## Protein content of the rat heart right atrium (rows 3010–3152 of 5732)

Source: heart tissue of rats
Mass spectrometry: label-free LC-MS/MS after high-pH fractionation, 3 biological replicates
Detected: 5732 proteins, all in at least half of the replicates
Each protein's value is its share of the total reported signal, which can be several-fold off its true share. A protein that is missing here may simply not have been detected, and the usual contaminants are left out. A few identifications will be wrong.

rank,gene,accession,protein,amount (ppm),detected_in
3010,Stk3,ENSRNOP00000062778,serine/threonine kinase 3,15,3/3
3011,Smpd4,ENSRNOP00000047410,"sphingomyelin phosphodiesterase 4, neutral membrane",15,3/3
3012,Trappc3,ENSRNOP00000014383,trafficking protein particle complex 3,15,3/3
3013,Amph,ENSRNOP00000017102,amphiphysin,15,3/3
3014,Dnajb12,ENSRNOP00000049600,"DnaJ (Hsp40) homolog, subfamily B, member 12",15,3/3
3015,Pygl,P09811,"Glycogen phosphorylase, liver form",15,3/3
3016,Ppil3,ENSRNOP00000018284,peptidylprolyl isomerase (cyclophilin)-like 3,15,3/3
3017,Adh1c,ENSRNOP00000016346,alcohol dehydrogenase 1 (class I),15,3/3
3018,Thnsl1,ENSRNOP00000054444,threonine synthase-like 1 (S. cerevisiae),15,3/3
3019,Fam175b,ENSRNOP00000023214,"family with sequence similarity 175, member B",15,3/3
3020,Szrd1,Q5XIA2,SUZ RNA-binding domain-containing,15,3/3
3021,Entpd5,ENSRNOP00000041026,ectonucleoside triphosphate diphosphohydrolase 5,15,3/3
3022,Bles03,Q566Q8,UPF0696 protein C11orf68 homolog,15,3/3
3023,Zzef1,ENSRNOP00000031588,"zinc finger, ZZ-type with EF hand domain 1",15,3/3
3024,Vat1l,ENSRNOP00000015993,vesicle amine transport 1-like,15,3/3
3025,Ptprm,ENSRNOP00000053204,"protein tyrosine phosphatase, receptor type, M",15,3/3
3026,Get4,ENSRNOP00000001745,golgi to ER traffic protein 4 homolog (S. cerevisiae),15,3/3
3027,Gpam,ENSRNOP00000050050,"glycerol-3-phosphate acyltransferase, mitochondrial",15,3/3
3028,Lsm3,ENSRNOP00000011557,"LSM3 homolog, U6 small nuclear RNA associated (S. cerevisiae)",15,3/3
3029,Tnpo3,ENSRNOP00000040222,transportin 3,15,3/3
3030,CEFIP,M0RD54,Cardiac-enriched FHL2-interacting protein,15,3/3
3031,Camk1d,ENSRNOP00000024099,calcium/calmodulin-dependent protein kinase ID,15,3/3
3032,Aox1,ENSRNOP00000059651,aldehyde oxidase 1,15,3/3
3033,Ggct,ENSRNOP00000049903,gamma-glutamyl cyclotransferase,15,3/3
3034,Mrpl16,Q5M818,Large ribosomal subunit protein uL16m,15,3/3
3035,Mtus1,Q6IMY1,Microtubule-associated tumor suppressor 1 homolog,15,3/3
3036,Slc20a2,Q63488,Sodium-dependent phosphate transporter 2,15,3/3
3037,Micall1,D3ZQL6,MICAL-like protein 1,15,3/3
3038,Hsd17b11,Q6AYS8,Estradiol 17-beta-dehydrogenase 11,15,3/3
3039,Clic2,Q5M883,Chloride intracellular channel protein 2,15,3/3
3040,Mark2,ENSRNOP00000028763,MAP/microtubule affinity-regulating kinase 2,15,3/3
3041,Mcfd2,ENSRNOP00000020328,multiple coagulation factor deficiency 2,15,3/3
3042,Serf2,ENSRNOP00000052998,small EDRK-rich factor 2,15,3/3
3043,Atp6v1g1,ENSRNOP00000011508,"ATPase, H transporting, lysosomal V1 subunit G1",15,3/3
3044,Fam213a,ENSRNOP00000014819,"family with sequence similarity 213, member A",15,3/3
3045,LOC683897,ENSRNOP00000065494,similar to Protein C6orf203,15,3/3
3046,Tmem11,B0BN86,"Transmembrane protein 11, mitochondrial",15,3/3
3047,Prrc2a,ENSRNOP00000001133,proline-rich coiled-coil 2A,15,3/3
3048,Pcmtd1,ENSRNOP00000007769,protein-L-isoaspartate (D-aspartate) O-methyltransferase domain containing 1,15,3/3
3049,Magoh,ENSRNOP00000017421,"mago-nashi homolog, proliferation-associated (Drosophila)",15,3/3
3050,Fam96b,ENSRNOP00000015811,"family with sequence similarity 96, member B",15,3/3
3051,Dgkz,O08560,Diacylglycerol kinase zeta,15,3/3
3052,Nub1,ENSRNOP00000048314,negative regulator of ubiquitin-like proteins 1,15,3/3
3053,Nudt19,ENSRNOP00000017153,nudix (nucleoside diphosphate linked moiety X)-type motif 19,15,3/3
3054,Top3b,ENSRNOP00000002524,topoisomerase (DNA) III beta,15,3/3
3055,Erlec1,ENSRNOP00000043115,endoplasmic reticulum lectin 1,15,3/3
3056,Fam45a,ENSRNOP00000013845,"family with sequence similarity 45, member A",15,3/3
3057,Wipi1,ENSRNOP00000005172,"WD repeat domain, phosphoinositide interacting 1",15,3/3
3058,Nup54,P70582,Nuclear pore complex protein Nup54,15,3/3
3059,Rbm3,ENSRNOP00000007367,"RNA binding motif (RNP1, RRM) protein 3",15,3/3
3060,Nup214,ENSRNOP00000033579,nucleoporin 214,15,3/3
3061,Dis3l2,ENSRNOP00000025779,DIS3-like 3-5 exoribonuclease 2,15,3/3
3062,Smarca4,ENSRNOP00000013166,"SWI/SNF related, matrix associated, actin dependent regulator of chromatin, subfamily a, member 4",15,3/3
3063,Arih2,ENSRNOP00000050012,ariadne RBR E3 ubiquitin protein ligase 2,15,3/3
3064,Agpat5,ENSRNOP00000037069,1-acylglycerol-3-phosphate O-acyltransferase 5,15,3/3
3065,Ciao1,ENSRNOP00000017603,cytosolic iron-sulfur assembly component 1,15,3/3
3066,Apon,ENSRNOP00000040341,apolipoprotein N,15,3/3
3067,Ube3c,ENSRNOP00000015232,ubiquitin protein ligase E3C,15,3/3
3068,Tdrkh,ENSRNOP00000028298,tudor and KH domain containing,15,3/3
3069,Sparcl1,ENSRNOP00000020357,SPARC-like 1 (hevin),15,3/3
3070,Shmt1,ENSRNOP00000007092,serine hydroxymethyltransferase 1 (soluble),15,3/3
3071,Fbl,ENSRNOP00000026021,fibrillarin,15,3/3
3072,Nedd4l,ENSRNOP00000023890,"neural precursor cell expressed, developmentally down-regulated 4-like, E3 ubiquitin protein ligase",15,3/3
3073,Dek,Q6AXS3,Protein DEK,15,3/3
3074,Afap1l2,ENSRNOP00000064164,actin filament associated protein 1-like 2,15,2/3
3075,Ppm1e,Q80Z30,Protein phosphatase 1E,15,3/3
3076,Ifi47,ENSRNOP00000003343,interferon gamma inducible protein 47,15,3/3
3077,Xirp2,ENSRNOP00000048045,xin actin-binding repeat containing 2,15,3/3
3078,Cux1,ENSRNOP00000001928,cut-like homeobox 1,15,3/3
3079,Ptbp2,ENSRNOP00000015036,polypyrimidine tract binding protein 2,15,3/3
3080,Nup62,P17955,Nuclear pore glycoprotein p62,15,3/3
3081,Scamp2,ENSRNOP00000059185,secretory carrier membrane protein 2,15,3/3
3082,Prpf6,ENSRNOP00000021723,pre-mRNA processing factor 6,15,3/3
3083,Pigs,Q5XI31,GPI-anchor transamidase component PIGS,15,3/3
3084,Trmt10c,Q5U2R4,tRNA methyltransferase 10 homolog C,15,3/3
3085,Srsf11,ENSRNOP00000043202,serine/arginine-rich splicing factor 11,15,3/3
3086,C1qa,P31720,Complement C1q subcomponent subunit A,14,3/3
3087,Hapln1,P03994,Hyaluronan and proteoglycan link protein 1,14,3/3
3088,Pbdc1,ENSRNOP00000003667,polysaccharide biosynthesis domain containing 1,14,3/3
3089,Kank3,ENSRNOP00000009532,KN motif and ankyrin repeat domains 3,14,3/3
3090,Adm,P43145,Pro-adrenomedullin,14,3/3
3091,Sil1,Q6P6S4,Nucleotide exchange factor SIL1,14,3/3
3092,Cog4,ENSRNOP00000023924,component of oligomeric golgi complex 4,14,3/3
3093,Rps6kb1,ENSRNOP00000005226,"ribosomal protein S6 kinase, polypeptide 1",14,3/3
3094,Colgalt1,ENSRNOP00000024866,collagen beta(1-O)galactosyltransferase 1,14,3/3
3095,Git2,ENSRNOP00000048331,G protein-coupled receptor kinase interacting ArfGAP 2,14,3/3
3096,Apba1,ENSRNOP00000020123,"amyloid beta (A4) precursor protein-binding, family A, member 1",14,2/3
3097,Sec11a,ENSRNOP00000015218,SEC11 homolog A (S. cerevisiae),14,3/3
3098,Apom,ENSRNOP00000001126,apolipoprotein M,14,3/3
3099,Crym,ENSRNOP00000066476,"crystallin, mu",14,3/3
3100,Wdr26,ENSRNOP00000005059,WD repeat domain 26,14,3/3
3101,Rnmt,Q5U2U7,mRNA cap guanine-N(7) methyltransferase,14,3/3
3102,Srsf6,G3V6S8,Serine/arginine-rich splicing factor 6,14,3/3
3103,Nop58,Q9QZ86,Nucleolar protein 58,14,3/3
3104,Bub3,ENSRNOP00000028020,Uncharacterized protein,14,3/3
3105,Gga2,ENSRNOP00000025309,"golgi associated, gamma adaptin ear containing, ARF binding protein 2",14,3/3
3106,Dip2b,ENSRNOP00000026289,DIP2 disco-interacting protein 2 homolog B (Drosophila),14,3/3
3107,Ppp1r1a,P19103,Protein phosphatase 1 regulatory subunit 1A,14,3/3
3108,Mrps21,ENSRNOP00000038594,mitochondrial ribosomal protein S21,14,3/3
3109,Usp13,ENSRNOP00000039985,ubiquitin specific peptidase 13,14,3/3
3110,Golm1,ENSRNOP00000029929,golgi membrane protein 1,14,3/3
3111,Msln,ENSRNOP00000026395,mesothelin,14,3/3
3112,Myl9,ENSRNOP00000027445,"myosin, light chain 9, regulatory",14,3/3
3113,Rcc2,ENSRNOP00000008940,regulator of chromosome condensation 2,14,3/3
3114,Hopx,ENSRNOP00000044357,HOP homeobox,14,3/3
3115,Ube4b,ENSRNOP00000052435,ubiquitination factor E4B,14,3/3
3116,Shank3,ENSRNOP00000041083,SH3 and multiple ankyrin repeat domains 3,14,3/3
3117,Trappc4,ENSRNOP00000016145,trafficking protein particle complex 4,14,3/3
3118,Glrx2,Q6AXW1,"Glutaredoxin-2, mitochondrial",14,3/3
3119,Mrpl48,ENSRNOP00000024286,mitochondrial ribosomal protein L48,14,3/3
3120,Pcnt,ENSRNOP00000039329,pericentrin,14,3/3
3121,Cacnb2,ENSRNOP00000037354,"calcium channel, voltage-dependent, beta 2 subunit",14,3/3
3122,Dock1,ENSRNOP00000051781,dedicator of cyto-kinesis 1,14,3/3
3123,Hebp1,ENSRNOP00000000025,heme binding protein 1,14,3/3
3124,RGD1307235,ENSRNOP00000020892,similar to RIKEN cDNA 2310035C23,14,3/3
3125,Mrpl30,P0C2C1,Large ribosomal subunit protein uL30m,14,3/3
3126,Naa35,ENSRNOP00000025096,"N(alpha)-acetyltransferase 35, NatC auxiliary subunit",14,3/3
3127,Tstd3,ENSRNOP00000029537,thiosulfate sulfurtransferase (rhodanese)-like domain containing 3,14,3/3
3128,Ripor1,Q4FZU8,Rho family-interacting cell polarization regulator 1,14,3/3
3129,Nubp2,Q68FS1,Cytosolic Fe-S cluster assembly factor NUBP2,14,3/3
3130,Pdcd10,ENSRNOP00000013585,programmed cell death 10,14,3/3
3131,Tmem201,ENSRNOP00000048083,transmembrane protein 201,14,3/3
3132,Ccs,ENSRNOP00000065189,copper chaperone for superoxide dismutase,14,3/3
3133,Bst2,ENSRNOP00000031515,bone marrow stromal cell antigen 2,14,3/3
3134,Ensa,P60841,Alpha-endosulfine,14,3/3
3135,Slc44a1,ENSRNOP00000024229,"solute carrier family 44 (choline transporter), member 1",14,3/3
3136,Ndrg4,ENSRNOP00000044520,NDRG family member 4,14,3/3
3137,Csk,P32577,Tyrosine-protein kinase CSK,14,3/3
3138,Mta1,ENSRNOP00000051141,metastasis associated 1,14,3/3
3139,Fitm2,ENSRNOP00000032048,fat storage-inducing transmembrane protein 2,14,3/3
3140,Snap29,ENSRNOP00000002550,synaptosomal-associated protein 29,14,3/3
3141,Pptc7,ENSRNOP00000030546,PTC7 protein phosphatase homolog (S. cerevisiae),14,3/3
3142,Tamm41,D3ZKT0,"Phosphatidate cytidylyltransferase, mitochondrial",14,3/3
3143,Lcmt1,ENSRNOP00000019640,leucine carboxyl methyltransferase 1,14,3/3
3144,Sat2,ENSRNOP00000015769,spermidine/spermine N1-acetyltransferase family member 2,14,3/3
3145,Polr2a,ENSRNOP00000061492,polymerase (RNA) II (DNA directed) polypeptide A,14,3/3
3146,Plscr3,ENSRNOP00000035566,phospholipid scramblase 3,14,3/3
3147,Wasf2,ENSRNOP00000063111,"WAS protein family, member 2",14,3/3
3148,Rdh11,ENSRNOP00000040233,retinol dehydrogenase 11 (all-trans/9-cis/11-cis),14,3/3
3149,Tbl1x,ENSRNOP00000004901,transducin (beta)-like 1 X-linked,14,3/3
3150,Dock9,ENSRNOP00000059221,dedicator of cytokinesis 9,14,3/3
3151,Vars2,ENSRNOP00000046565,"valyl-tRNA synthetase 2, mitochondrial",14,3/3
3152,Vps4a,ENSRNOP00000046690,vacuolar protein sorting 4 homolog A (S. cerevisiae),14,3/3